## Protein composition of whole-cell lysate from human HEK293T cells (rows 1–445 of 2229)

HEK293T is a human embryonic kidney-derived cell line that carries the SV40 large T antigen and is widely used for protein expression. Here whole cells were lysed and analysed without fractionation. This served as the reference against which a crude membrane fraction was compared, because membrane proteins with transmembrane domains tend to be under-sampled in unfractionated lysates.

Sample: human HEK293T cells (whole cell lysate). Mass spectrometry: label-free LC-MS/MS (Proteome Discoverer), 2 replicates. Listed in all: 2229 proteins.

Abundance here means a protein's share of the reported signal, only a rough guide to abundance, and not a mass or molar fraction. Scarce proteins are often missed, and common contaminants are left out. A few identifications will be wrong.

| Symbol | Protein | Abundance (ppm) |
| --- | --- | --- |
| H4C1 | Histone H4 | 58000 |
| H2AC11 | Histone H2A | 53000 |
| B4DR52 | Histone H2B | 40000 |
| B2R6Y1 | Histone H3 | 38000 |
| ACTB | Actin, cytoplasmic 1 | 32000 |
| EEF1A1 | Elongation factor 1-alpha 1 | 14000 |
| H1-4 | Histone H1.4 | 13000 |
| HSP90AB1 | Heat shock protein HSP 90-beta | 13000 |
| TUBA1C | Tubulin alpha chain | 12000 |
| TUBB4B | Tubulin beta-4B chain | 12000 |
| ENO1 | Alpha-enolase | 11000 |
| HSPD1 | 60 kDa heat shock protein, mitochondrial | 10000 |
| GAPDH | Glyceraldehyde-3-phosphate dehydrogenase | 10000 |
| HSPA8 | Heat shock cognate 71 kDa protein | 8200 |
| HNRNPA2B1 | Heterogeneous nuclear ribonucleoproteins A2/B1 | 7900 |
| PKM | Pyruvate kinase PKM | 7500 |
| MIF | Macrophage migration inhibitory factor | 7100 |
| A8K486 | Peptidyl-prolyl cis-trans isomerase | 6900 |
| EEF2 | Elongation factor 2 | 6900 |
| HNRNPC | Heterogeneous nuclear ribonucleoproteins C1/C2 | 6200 |
| PARP1 | Poly [ADP-ribose] polymerase 1 | 5900 |
| HNRPK | Heterogeneous nuclear ribonucleoprotein K, isoform CRA_d | 5800 |
| HNRNPA1 | Heterogeneous nuclear ribonucleoprotein A1 | 5700 |
| HNRNPU | Heterogeneous nuclear ribonucleoprotein U | 5600 |
| CKB | Creatine kinase B-type | 5600 |
| RPS6 | Small ribosomal subunit protein eS6 | 5300 |
| HSP90AA1 | Heat shock protein HSP 90-alpha | 5200 |
| ATP5F1B | ATP synthase F(1) complex subunit beta, mitochondrial | 5200 |
| PRDX1 | Peroxiredoxin-1 | 5000 |
| TPI1 | Triosephosphate isomerase | 4900 |
| MDH2 | Malate dehydrogenase, mitochondrial | 4900 |
| HSPA1A/HSPA1B | Heat shock 70 kDa protein 1B | 4500 |
| ATP5F1A | ATP synthase F(1) complex subunit alpha, mitochondrial | 4300 |
| ALDOA | Fructose-bisphosphate aldolase A | 4300 |
| NPM1 | Nucleophosmin | 4300 |
| LDHB | L-lactate dehydrogenase B chain | 4100 |
| DHX9 | ATP-dependent RNA helicase A | 4100 |
| VIM | Vimentin | 4100 |
| NCL | Nucleolin | 3900 |
| HNRNPM | Heterogeneous nuclear ribonucleoprotein M | 3700 |
| SFPQ | Splicing factor, proline- and glutamine-rich | 3700 |
| LDHA | L-lactate dehydrogenase A chain | 3600 |
| HNRNPH1 | Heterogeneous nuclear ribonucleoprotein H | 3600 |
| PHGDH | D-3-phosphoglycerate dehydrogenase | 3500 |
| PRKDC | DNA-dependent protein kinase catalytic subunit | 3500 |
| B4DJ30 | cDNA FLJ61290, highly similar to Neutral alpha-glucosidase AB | 3400 |
| UBA1 | Ubiquitin-like modifier-activating enzyme 1 | 3300 |
| DDX39B | Spliceosome RNA helicase DDX39B | 3300 |
| RPSA | 40S ribosomal protein SA | 3200 |
| RPS4X | Small ribosomal subunit protein eS4, X isoform | 3100 |
| HSPA5 | Endoplasmic reticulum chaperone BiP | 3100 |
| HSPA9 | HSPA9 protein | 3000 |
| HSPE1 | 10 kDa heat shock protein, mitochondrial | 3000 |
| CCT3 | T-complex protein 1 subunit gamma | 3000 |
| PFN1 | Profilin-1 | 2900 |
| CCT8 | T-complex protein 1 subunit theta | 2900 |
| NME1-NME2 | Nucleoside diphosphate kinase | 2800 |
| CLTC | Clathrin heavy chain | 2800 |
| RAN | GTP-binding nuclear protein Ran | 2800 |
| RPS27A | Ubiquitin-ribosomal protein eS31 fusion protein | 2700 |
| FASN | Fatty acid synthase | 2700 |
| ILF3 | Interleukin enhancer-binding factor 3 | 2700 |
| PGK1 | Phosphoglycerate kinase 1 | 2700 |
| RPL3 | Large ribosomal subunit protein uL3 | 2600 |
| HNRNPD | Heterogeneous nuclear ribonucleoprotein D0 | 2600 |
| TUBB | Tubulin beta chain | 2500 |
| RPL6 | Large ribosomal subunit protein eL6 | 2500 |
| RACK1 | Small ribosomal subunit protein RACK1 | 2500 |
| PGAM1 | Phosphoglycerate mutase 1 | 2400 |
| HSP90B1 | Endoplasmin | 2400 |
| CCT5 | T-complex protein 1 subunit epsilon | 2400 |
| RPS3A | Small ribosomal subunit protein eS1 | 2300 |
| YWHAZ | 14-3-3 protein zeta/delta | 2300 |
| TCP1 | T-complex protein 1 subunit alpha | 2300 |
| CCT2 | T-complex protein 1 subunit beta | 2300 |
| A8K7F6 | cDNA FLJ78244, highly similar to Homo sapiens eukaryotic translation initiation factor 4A, isoform 1 (EIF4A1), mRNA | 2300 |
| A8K525 | cDNA FLJ76817, highly similar to Homo sapiens non-POU domain containing, octamer-binding (NONO), mRNA | 2300 |
| H2BC20P | Putative histone H2B type 2-C | 2300 |
| TKT | Transketolase | 2300 |
| RPS16 | Small ribosomal subunit protein uS9 | 2200 |
| Q53HV2 | T-complex protein 1 subunit eta | 2200 |
| RPS8 | Small ribosomal subunit protein eS8 | 2200 |
| SHMT2 | Serine hydroxymethyltransferase, mitochondrial | 2200 |
| SRSF3 | Serine/arginine-rich splicing factor 3 | 2100 |
| IMPDH2 | Inosine-5'-monophosphate dehydrogenase 2 | 2100 |
| B2R8Z8 | cDNA, FLJ94136, highly similar to Homo sapiens synaptotagmin binding, cytoplasmic RNA interacting protein (SYNCRIP), mRNA | 2100 |
| PHB1 | Prohibitin 1 | 2000 |
| TUBA1B | Tubulin alpha-1B chain | 2000 |
| A0A384N6C7 | Epididymis secretory sperm binding protein | 2000 |
| PTBP1 | Polypyrimidine tract-binding protein 1 | 2000 |
| RPL7A | Large ribosomal subunit protein eL8 | 2000 |
| CCT4 | T-complex protein 1 subunit delta | 2000 |
| EEF1G | Elongation factor 1-gamma | 2000 |
| RPL8 | Large ribosomal subunit protein uL2 | 1900 |
| KHSRP | Far upstream element-binding protein 2 | 1900 |
| TUFM | Elongation factor Tu | 1900 |
| RPL5 | Large ribosomal subunit protein uL18 | 1900 |
| XRCC6 | X-ray repair cross-complementing protein 6 | 1900 |
| RPL18 | 60S ribosomal protein L18 | 1900 |
| MATR3 | Matrin-3 | 1900 |
| RPL27 | Large ribosomal subunit protein eL27 | 1800 |
| EPRS1 | Bifunctional glutamate/proline--tRNA ligase | 1800 |
| H2AZ1 | Histone H2A.Z | 1800 |
| PDIA3 | Protein disulfide-isomerase A3 | 1800 |
| H2AC6 | Histone H2A type 1-C | 1800 |
| GOT2 | Aspartate aminotransferase | 1700 |
| YWHAE | 14-3-3 protein epsilon | 1700 |
| CCT6A | T-complex protein 1 subunit zeta | 1700 |
| PRDX6 | Peroxiredoxin-6 | 1700 |
| XRCC5 | X-ray repair cross-complementing protein 5 | 1600 |
| RPL10 | Large ribosomal subunit protein uL16 | 1600 |
| HMGB1 | High mobility group protein B1 | 1600 |
| GART | Trifunctional purine biosynthetic protein adenosine-3 | 1600 |
| RPS3 | Small ribosomal subunit protein uS3 | 1600 |
| DDX21 | Nucleolar RNA helicase 2 | 1600 |
| GSTP1 | Glutathione S-transferase P | 1600 |
| VCP | Transitional endoplasmic reticulum ATPase | 1500 |
| PHB2 | Prohibitin-2 | 1500 |
| PRDX2 | Peroxiredoxin-2 | 1500 |
| RPL26 | 60S ribosomal protein L26 | 1500 |
| MTHFD1 | C-1-tetrahydrofolate synthase, cytoplasmic | 1500 |
| PRDX3 | Thioredoxin-dependent peroxide reductase, mitochondrial | 1500 |
| RPL14 | RPL14 protein | 1400 |
| B2RBR9 | cDNA, FLJ95650, highly similar to Homo sapiens karyopherin (importin) beta 1 (KPNB1), mRNA | 1400 |
| SOD1 | Superoxide dismutase [Cu-Zn] | 1400 |
| RPS2 | Small ribosomal subunit protein uS5 | 1400 |
| RPS13 | Small ribosomal subunit protein uS15 | 1400 |
| RPS19 | Small ribosomal subunit protein eS19 | 1400 |
| RPL7 | Ribosomal protein L7, isoform CRA_a | 1400 |
| LRPPRC | Leucine-rich PPR motif-containing protein, mitochondrial | 1400 |
| PA2G4 | Proliferation-associated protein 2G4 | 1400 |
| HNRNPA3 | Heterogeneous nuclear ribonucleoprotein A3 | 1400 |
| RPS15A | Small ribosomal subunit protein uS8 | 1400 |
| EIF5A | Eukaryotic translation initiation factor 5A-1 | 1400 |
| SRSF1 | Serine/arginine-rich-splicing factor 1 | 1300 |
| PDIA6 | Protein disulfide-isomerase A6 | 1300 |
| ILF2 | Interleukin enhancer-binding factor 2 | 1300 |
| PRPF19 | Pre-mRNA-processing factor 19 | 1300 |
| LMNB1 | Lamin-B1 | 1300 |
| PABPC1 | Polyadenylate-binding protein 1 | 1300 |
| RPL12 | Large ribosomal subunit protein uL11 | 1300 |
| RUVBL2 | RuvB-like 2 | 1300 |
| RBMX | RNA-binding motif protein, X chromosome | 1300 |
| RPS12 | Small ribosomal subunit protein eS12 | 1200 |
| DARS1 | Aspartate--tRNA ligase, cytoplasmic | 1200 |
| RPL30 | Large ribosomal subunit protein eL30 | 1200 |
| B4DHQ3 | Phosphoserine aminotransferase | 1200 |
| RPL13 | Large ribosomal subunit protein eL13 | 1200 |
| TUBB2B | Tubulin beta-2B chain | 1200 |
| RPS25 | Small ribosomal subunit protein eS25 | 1200 |
| SRSF7 | Serine/arginine-rich splicing factor 7 | 1200 |
| TRAP1 | Heat shock protein 75 kDa, mitochondrial | 1200 |
| RPS18 | Small ribosomal subunit protein uS13 | 1200 |
| A8K4Z4 | 60S acidic ribosomal protein P0 | 1200 |
| IGF2BP1 | Insulin-like growth factor 2 mRNA-binding protein 1 | 1200 |
| PEBP1 | Phosphatidylethanolamine-binding protein 1 | 1200 |
| RPL23 | Large ribosomal subunit protein uL14 | 1200 |
| RBM14 | RNA-binding protein 14 | 1100 |
| YARS1 | Tyrosine--tRNA ligase, cytoplasmic | 1100 |
| RCC2 | Protein RCC2 | 1100 |
| ATIC | Bifunctional purine biosynthesis protein ATIC | 1100 |
| AK2 | Adenylate kinase 2, mitochondrial | 1100 |
| ACTN4 | Alpha-actinin-4 | 1100 |
| PAICS | Bifunctional phosphoribosylaminoimidazole carboxylase/phosphoribosylaminoimidazole succinocarboxamide synthetase | 1100 |
| CFL1 | Cofilin-1 | 1100 |
| SNRPB | Small nuclear ribonucleoprotein-associated protein | 1100 |
| A8K9K6 | cDNA FLJ76962, highly similar to Homo sapiens nucleolar protein 5A (56kDa with KKE/D repeat) (NOL5A), mRNA | 1100 |
| RUVBL1 | RuvB-like helicase | 1100 |
| RANBP1 | Ran-specific GTPase-activating protein | 1100 |
| ELAVL1 | ELAV-like protein 1 | 1100 |
| AHCY | Adenosylhomocysteinase | 1100 |
| RPS5 | Small ribosomal subunit protein uS7 | 1100 |
| RPL24 | Large ribosomal subunit protein eL24 | 1100 |
| RPL11 | Large ribosomal subunit protein uL5 | 1100 |
| RPL15 | Large ribosomal subunit protein eL15 | 1100 |
| RPL18A | Large ribosomal subunit protein eL20 | 1100 |
| PPIB | Peptidyl-prolyl cis-trans isomerase B | 1100 |
| HEL-S-74 | Lactoylglutathione lyase | 1100 |
| EEF1D | Elongation factor 1-delta | 1000 |
| ATP5PO | ATP synthase peripheral stalk subunit OSCP, mitochondrial | 1000 |
| A8K492 | cDNA FLJ76789, highly similar to Homo sapiens methionine-tRNA synthetase (MARS), mRNA | 1000 |
| RPS14 | Small ribosomal subunit protein uS11 | 1000 |
| SNRNP200 | U5 small nuclear ribonucleoprotein 200 kDa helicase | 1000 |
| CS | Citrate synthase, mitochondrial | 1000 |
| RPS10 | Small ribosomal subunit protein eS10 | 1000 |
| RPS7 | Small ribosomal subunit protein eS7 | 990 |
| DYNC1H1 | Cytoplasmic dynein 1 heavy chain 1 | 990 |
| ATP1A1 | Sodium/potassium-transporting ATPase subunit alpha-1 | 990 |
| HNRNPA0 | Heterogeneous nuclear ribonucleoprotein A0 | 990 |
| HSPA4 | Heat shock 70 kDa protein 4 | 980 |
| RPL13A | 60S ribosomal protein L13a | 960 |
| RPS11 | Small ribosomal subunit protein uS17 | 960 |
| HSD17B10 | 3-hydroxyacyl-CoA dehydrogenase type-2 | 960 |
| VDAC1 | Non-selective voltage-gated ion channel VDAC1 | 950 |
| GPI | Glucose-6-phosphate isomerase | 950 |
| RPS9 | Small ribosomal subunit protein uS4 | 940 |
| SNRPD3 | Small nuclear ribonucleoprotein Sm D3 | 940 |
| VDAC2 | Voltage-dependent anion channel 2, isoform CRA_a | 920 |
| RPL10A | Large ribosomal subunit protein uL1 | 920 |
| EFTUD2 | 116 kDa U5 small nuclear ribonucleoprotein component | 920 |
| FBL | rRNA 2'-O-methyltransferase fibrillarin | 910 |
| MACROH2A1 | Core histone macro-H2A.1 | 910 |
| PRDX4 | Peroxiredoxin-4 | 900 |
| RPL21 | Large ribosomal subunit protein eL21 | 900 |
| HNRNPR | Heterogeneous nuclear ribonucleoprotein R | 890 |
| AIFM1 | Apoptosis-inducing factor 1, mitochondrial | 890 |
| SF3B3 | Splicing factor 3B subunit 3 | 880 |
| PCBP1 | Poly(rC)-binding protein 1 | 870 |
| PCBP2 | Poly(rC)-binding protein 2 | 870 |
| PDIA4 | Protein disulfide-isomerase A4 | 860 |
| ALYREF | THO complex subunit 4 | 860 |
| MDH1 | Malate dehydrogenase, cytoplasmic | 860 |
| RPL27A | Large ribosomal subunit protein uL15 | 850 |
| DDX3X | ATP-dependent RNA helicase DDX3X | 840 |
| DDX5 | ATP-dependent RNA helicase DDX5 | 830 |
| RPS20 | Small ribosomal subunit protein uS10 | 830 |
| RCC1 | Regulator of chromosome condensation 1 isoform 2 | 820 |
| PCNA | Proliferating cell nuclear antigen | 820 |
| UQCRC2 | Cytochrome b-c1 complex subunit 2, mitochondrial | 810 |
| HPRT1 | Hypoxanthine-guanine phosphoribosyltransferase | 810 |
| DDOST | Dolichyl-diphosphooligosaccharide--protein glycosyltransferase 48 kDa subunit | 810 |
| RPS29 | Small ribosomal subunit protein uS14 | 800 |
| PDHA1 | Pyruvate dehydrogenase E1 component subunit alpha, somatic form, mitochondrial | 800 |
| DHX15 | ATP-dependent RNA helicase DHX15 | 790 |
| TAGLN2 | Transgelin-2 | 790 |
| CANX | Calnexin | 790 |
| PRPF8 | Pre-mRNA-processing-splicing factor 8 | 780 |
| RPL32 | 60S ribosomal protein L32 | 780 |
| CKMT1A | Creatine kinase U-type, mitochondrial | 780 |
| RSL1D1 | Ribosomal L1 domain-containing protein 1 | 770 |
| PSMA1 | Proteasome subunit alpha type-1 | 770 |
| RPS23 | Small ribosomal subunit protein uS12 | 760 |
| RPL22 | Large ribosomal subunit protein eL22 | 760 |
| MCM7 | DNA replication licensing factor MCM7 | 760 |
| RPN1 | Dolichyl-diphosphooligosaccharide--protein glycosyltransferase subunit 1 | 750 |
| MCM2 | DNA replication licensing factor MCM2 | 750 |
| CYCS | Cytochrome c | 750 |
| HNRNPDL | Heterogeneous nuclear ribonucleoprotein D-like | 750 |
| B2RCM2 | cDNA, FLJ96156, highly similar to Homo sapiens leucyl-tRNA synthetase (LARS), mRNA | 750 |
| CA2 | Carbonic anhydrase 2 | 730 |
| RPL35 | Large ribosomal subunit protein uL29 | 730 |
| COX5A | Cytochrome c oxidase subunit 5A, mitochondrial | 730 |
| A8K588 | cDNA FLJ76823, highly similar to Homo sapiens splicing factor, arginine/serine-rich 6 (SFRS6), mRNA | 730 |
| MYH9 | Myosin-9 | 720 |
| FKBP4 | Peptidyl-prolyl cis-trans isomerase FKBP4 | 720 |
| EIF4A3 | Eukaryotic initiation factor 4A-III | 710 |
| TRIM28 | Transcription intermediary factor 1-beta | 710 |
| MSN | Moesin | 700 |
| SSBP1 | Single-stranded DNA-binding protein, mitochondrial | 700 |
| A8K690 | cDNA FLJ76863, highly similar to Homo sapiens stress-induced-phosphoprotein 1 (Hsp70/Hsp90-organizing protein) (STIP1), mRNA | 700 |
| UQCRC1 | Cytochrome b-c1 complex subunit 1, mitochondrial | 690 |
| FUBP1 | cDNA FLJ53425, highly similar to Far upstream element-binding protein 1 | 690 |
| B4DLV7 | Rab GDP dissociation inhibitor | 690 |
| PARK7 | Parkinson disease protein 7 | 680 |
| PLS3 | Plastin-3 | 670 |
| SLC3A2 | Amino acid transporter heavy chain SLC3A2 | 670 |
| SSB | Autoantigen La | 670 |
| ANXA5 | Annexin A5 | 670 |
| HMGB2 | High mobility group protein B2 | 650 |
| FLNA | Filamin-A | 650 |
| PPP1CA | Serine/threonine-protein phosphatase PP1-alpha catalytic subunit | 650 |
| RPLP1 | Large ribosomal subunit protein P1 | 640 |
| H3BNC9 | Cytoplasmic polyadenylation element-binding protein 1 | 640 |
| PFAS | Phosphoribosylformylglycinamidine synthase (FGAR amidotransferase), isoform CRA_b | 640 |
| GARS1 | Glycine--tRNA ligase | 640 |
| CAD | Multifunctional protein CAD | 640 |
| FUS | Fus-like protein | 630 |
| TMPO | Lamina-associated polypeptide 2, isoform alpha | 630 |
| RARS1 | Arginine--tRNA ligase, cytoplasmic | 620 |
| RPL19 | Large ribosomal subunit protein eL19 | 620 |
| RBBP7 | Histone-binding protein RBBP7 | 620 |
| ALDH18A1 | Delta-1-pyrroline-5-carboxylate synthase | 620 |
| EIF3B | Eukaryotic translation initiation factor 3 subunit B | 620 |
| HSD17B4 | cDNA, FLJ92803, highly similar to Homo sapiens hydroxysteroid (17-beta) dehydrogenase 4 (HSD17B4), mRNA | 620 |
| SLC25A5 | SLC25A5 protein | 610 |
| EIF2S3 | Eukaryotic translation initiation factor 2 subunit 3 | 610 |
| GLUD1 | Glutamate dehydrogenase 1, mitochondrial | 610 |
| RAB1A | Ras-related protein Rab-1A | 610 |
| B2R4C1 | cDNA, FLJ92036, highly similar to Homo sapiens ribosomal protein L31 (RPL31), mRNA | 610 |
| ACADM | Acyl-Coenzyme A dehydrogenase, C-4 to C-12 straight chain, isoform CRA_a | 610 |
| YBX1 | Y-box-binding protein 1 | 600 |
| MT-CO2 | Cytochrome c oxidase subunit 2 | 600 |
| ASNS | Asparagine synthetase [glutamine-hydrolyzing] | 590 |
| SSRP1 | FACT complex subunit SSRP1 | 590 |
| PRPS1 | Ribose-phosphate pyrophosphokinase 1 | 590 |
| HNRNPF | Heterogeneous nuclear ribonucleoprotein F | 590 |
| A8K8U1 | cDNA FLJ77762, highly similar to Homo sapiens cullin-associated and neddylation-dissociated 1 (CAND1), mRNA | 590 |
| TXN | Thioredoxin | 590 |
| SNRPGP15 | Putative small nuclear ribonucleoprotein G-like protein 15 | 590 |
| GTF2I | General transcription factor II-I | 580 |
| PGRMC1 | Membrane-associated progesterone receptor component 1 | 580 |
| APRT | Adenine phosphoribosyltransferase | 580 |
| RPL23A | Large ribosomal subunit protein uL23 | 580 |
| eIF3a | Eukaryotic translation initiation factor 3 subunit A | 570 |
| ST13 | Hsc70-interacting protein | 570 |
| SNRPD2 | Small nuclear ribonucleoprotein Sm D2 | 570 |
| ACTC1 | Actin, alpha cardiac muscle 1 | 570 |
| SFXN1 | Sideroflexin-1 | 570 |
| HINT1 | Adenosine 5'-monophosphoramidase HINT1 | 570 |
| SDHA | Succinate dehydrogenase [ubiquinone] flavoprotein subunit, mitochondrial | 560 |
| P4HB | Protein disulfide-isomerase | 560 |
| NAP1L1 | Nucleosome assembly protein 1-like 1 | 560 |
| NPEPPS | Puromycin-sensitive aminopeptidase | 560 |
| KHDRBS1 | KH domain-containing, RNA-binding, signal transduction-associated protein 1 | 560 |
| DNPH1 | 2'-deoxynucleoside 5'-phosphate N-hydrolase 1 | 560 |
| NOP58 | Nucleolar protein 58 | 560 |
| ETFB | Electron transfer flavoprotein subunit beta | 560 |
| TARS1 | Threonine--tRNA ligase 1, cytoplasmic | 560 |
| PPA1 | Inorganic pyrophosphatase | 550 |
| TLN1 | Talin-1 | 550 |
| CBS | Cystathionine beta-synthase | 550 |
| CSNK2A1 | CSNK2A1 protein | 550 |
| RPS21 | Small ribosomal subunit protein eS21 | 550 |
| UCHL1 | Ubiquitin carboxyl-terminal hydrolase isozyme L1 | 550 |
| RPN2 | Dolichyl-diphosphooligosaccharide--protein glycosyltransferase subunit 2 | 550 |
| CALR | Calreticulin | 540 |
| PSMA6 | Proteasome subunit alpha type | 540 |
| ATAD3A | ATPase family AAA domain-containing protein 3A | 540 |
| CACYBP | Calcyclin binding protein | 540 |
| EEF1B2 | Elongation factor 1-beta | 540 |
| STMN1 | Stathmin | 530 |
| H0YHG0 | DnaJ homolog subfamily C member 14 | 530 |
| AKR1B1 | Aldo-keto reductase family 1 member B1 | 530 |
| NASP | Nuclear autoantigenic sperm protein | 530 |
| RPLP2 | Large ribosomal subunit protein P2 | 530 |
| RPL36 | Large ribosomal subunit protein eL36 | 530 |
| SRSF9 | Serine/arginine-rich splicing factor 9 | 530 |
| PSMA4 | Proteasome subunit alpha type-4 | 530 |
| UPF1 | Regulator of nonsense transcripts 1 | 520 |
| RPL29 | 60S ribosomal protein L29 | 520 |
| ANP32A | Acidic leucine-rich nuclear phosphoprotein 32 family member A | 520 |
| RPL38 | Large ribosomal subunit protein eL38 | 520 |
| SRRM2 | Serine/arginine repetitive matrix protein 2 | 520 |
| SF3B2 | Splicing factor 3B subunit 2 | 520 |
| QARS1 | Glutamine--tRNA ligase | 510 |
| COX5B | Cytochrome c oxidase subunit 5B, mitochondrial | 510 |
| DDX1 | ATP-dependent RNA helicase DDX1 | 510 |
| AIMP1 | Aminoacyl tRNA synthase complex-interacting multifunctional protein 1 | 500 |
| G3BP1 | Ras GTPase-activating protein-binding protein 1 | 500 |
| EIF3C | Eukaryotic translation initiation factor 3 subunit C | 500 |
| HNRNPH3 | Heterogeneous nuclear ribonucleoprotein H3 | 500 |
| BSG | Basigin | 500 |
| RPS26 | Small ribosomal subunit protein eS26 | 500 |
| PDHB | Pyruvate dehydrogenase E1 component subunit beta, mitochondrial | 500 |
| CUL4B | Cullin-4B | 490 |
| TALDO1 | Transaldolase | 480 |
| XPO1 | Exportin-1 | 480 |
| SNU13 | NHP2-like protein 1 | 480 |
| MCM4 | DNA helicase | 480 |
| IPO5 | Importin-5 | 480 |
| CBR1 | Carbonyl reductase [NADPH] 1 | 470 |
| TPM3 | Tropomyosin 3 isoform 1 | 470 |
| PYGL | Glycogen phosphorylase, liver form | 470 |
| SLC25A3 | Solute carrier family 25 (Mitochondrial carrier phosphate carrier), member 3, isoform CRA_a | 470 |
| LRRC59 | Leucine-rich repeat-containing protein 59 | 460 |
| DLD | Dihydrolipoyl dehydrogenase, mitochondrial | 460 |
| SLIRP | SRA stem-loop-interacting RNA-binding protein, mitochondrial | 460 |
| DDB1 | DNA damage-binding protein 1 | 450 |
| B2R7C5 | DNA helicase | 440 |
| DEK | Protein DEK | 440 |
| FUBP3 | Far upstream element-binding protein 3 | 440 |
| ETFA | Electron transfer flavoprotein subunit alpha, mitochondrial | 440 |
| PSMA5 | Proteasome subunit alpha type-5 | 440 |
| SF3B1 | Splicing factor 3B subunit 1 | 440 |
| RAB7A | Ras-related protein Rab-7a | 440 |
| THRAP3 | Thyroid hormone receptor-associated protein 3 | 430 |
| MCM6 | DNA replication licensing factor MCM6 | 430 |
| STOML2 | Stomatin-like protein 2, mitochondrial | 430 |
| COPA | Coatomer subunit alpha | 430 |
| PSMB5 | Proteasome subunit beta type-5 | 430 |
| PCMT1 | Protein-L-isoaspartate O-methyltransferase | 430 |
| EIF6 | Eukaryotic translation initiation factor 6 | 420 |
| ACAT1 | Acetyl-CoA acetyltransferase, mitochondrial | 420 |
| RTCB | RNA-splicing ligase RtcB homolog | 420 |
| PSMA7 | Proteasome subunit alpha type-7 | 420 |
| SARS1 | Serine--tRNA ligase, cytoplasmic | 410 |
| H1-10 | Histone H1.10 | 410 |
| SPTAN1 | Spectrin alpha chain, non-erythrocytic 1 | 410 |
| COX6B1 | Cytochrome c oxidase subunit 6B1 | 410 |
| RPL39 | Large ribosomal subunit protein eL39 | 410 |
| LUC7L2 | Putative RNA-binding protein Luc7-like 2 | 410 |
| SPTBN1 | Spectrin beta chain | 410 |
| PSMC2 | 26S proteasome regulatory subunit 7 | 410 |
| HYOU1 | Hypoxia up-regulated protein 1 | 410 |
| FLNB | Filamin B, beta (Actin binding protein 278), isoform CRA_a | 410 |
| H2AC21 | Histone H2A type 2-B | 400 |
| SNRNP70 | U1 small nuclear ribonucleoprotein 70 kDa | 400 |
| PSMC4 | 26S proteasome regulatory subunit 6B | 400 |
| SUPT16H | FACT complex subunit SPT16 | 400 |
| A8K666 | cDNA FLJ75460, highly similar to Homo sapiens phenylalanine-tRNA synthetase-like, beta subunit, mRNA | 400 |
| H3-7 | Histone H3-7 | 400 |
| PSMD2 | 26S proteasome non-ATPase regulatory subunit 2 | 400 |
| CLIC1 | Chloride intracellular channel protein 1 | 400 |
| GNL3 | Guanine nucleotide binding protein-like 3 (Nucleolar), isoform CRA_b | 400 |
| PPP2R1A | Serine/threonine-protein phosphatase 2A 65 kDa regulatory subunit A alpha isoform | 390 |
| SRM | Spermidine synthase | 390 |
| RPL17-C18orf32 | Protein RPL17-C18orf32 | 390 |
| HADHB | Trifunctional enzyme subunit beta, mitochondrial | 390 |
| APEX1 | DNA repair nuclease/redox regulator APEX1 | 390 |
| B2R7M3 | cDNA, FLJ93510, highly similar to Homo sapiens JTV1 gene (JTV1), mRNA | 380 |
| WARS1 | Tryptophan--tRNA ligase, cytoplasmic | 380 |
| EIF3D | Eukaryotic translation initiation factor 3 subunit D | 380 |
| VPS35 | Vacuolar protein sorting-associated protein 35 | 370 |
| FAU | Ubiquitin-like FUBI-ribosomal protein eS30 fusion protein | 370 |
| SNRNP40 | U5 small nuclear ribonucleoprotein 40 kDa protein | 370 |
| MCM5 | DNA replication licensing factor MCM5 | 370 |
| A8K0T9 | F-actin-capping protein subunit alpha | 370 |
| ATP5F1C | ATP synthase F(1) complex subunit gamma, mitochondrial | 370 |
| SF3A1 | Splicing factor 3A subunit 1 | 370 |
| SNRPE | Small nuclear ribonucleoprotein E | 360 |
| POTEKP | Putative beta-actin-like protein 3 | 360 |
| DLAT | Acetyltransferase component of pyruvate dehydrogenase complex | 360 |
| ESD | S-formylglutathione hydrolase | 360 |
| PSMA3 | Proteasome subunit alpha type-3 | 360 |
| PSMD11 | 26S proteasome non-ATPase regulatory subunit 11 | 360 |
| DRIP4 | Dopamine receptor interacting protein 4 | 360 |
| MYBBP1A | Myb-binding protein 1A | 360 |
| RPS24 | 40S ribosomal protein S24 | 360 |
| B3KMC9 | 5'-3' exoribonuclease | 360 |
| RPL34 | Large ribosomal subunit protein eL34 | 360 |
| COX4I1 | Cytochrome c oxidase subunit 4 isoform 1, mitochondrial | 360 |
| LBR | Lamin B receptor, isoform CRA_a | 350 |
| PUF60 | Poly(U)-binding-splicing factor PUF60 | 350 |
| FKBP3 | Peptidyl-prolyl cis-trans isomerase FKBP3 | 350 |
| CKM | cDNA, FLJ93793, highly similar to Homo sapiens creatine kinase, muscle (CKM), mRNA | 350 |
| PSMD1 | 26S proteasome non-ATPase regulatory subunit 1 | 350 |
| TOP1 | DNA topoisomerase 1 | 350 |
| DYNLL1 | Dynein light chain 1, cytoplasmic | 350 |
| RNPEP | Aminopeptidase B | 340 |
| RPS27 | Small ribosomal subunit protein eS27 | 340 |
| SNRPD1 | Small nuclear ribonucleoprotein Sm D1 | 340 |
| U2AF2 | Splicing factor U2AF 65 kDa subunit | 340 |
| MYL6 | cDNA FLJ56329, highly similar to Myosin light polypeptide 6 | 340 |
| LOC392647 | Similar to mKIAA0038 protein | 340 |
| CSE1L | Exportin-2 | 340 |
| AARS1 | Alanine--tRNA ligase, cytoplasmic | 330 |
| A8K3Q7 | Annexin | 330 |
| RPS28 | Small ribosomal subunit protein eS28 | 330 |
| SEPTIN2 | Epididymis secretory sperm binding protein | 330 |
| B3KY60 | cDNA FLJ16777 fis, clone BRHIP2029567, highly similar to Cell division cycle 5-like protein | 330 |
| DAZAP1 | DAZ-associated protein 1 | 330 |
| BCLAF1 | Bcl-2-associated transcription factor 1 | 330 |
| PSMC1 | 26S proteasome regulatory subunit 4 | 320 |
| GOT1 | Aspartate aminotransferase, cytoplasmic | 320 |
| U2AF1 | Splicing factor U2AF 35 kDa subunit | 320 |

Core histones lead the list, so chromatin is well represented, followed by actin, tubulins, translation elongation factors, chaperones and glycolytic enzymes, with many hnRNP splicing and RNA-binding proteins. Creatine kinase B ranks high, which fits the neuronal-like traits of HEK293-lineage cells. Transmembrane proteins such as TMED9, VAPA and TM9SF4 sit far down the ranking, as expected for a lysate that was not enriched for membranes.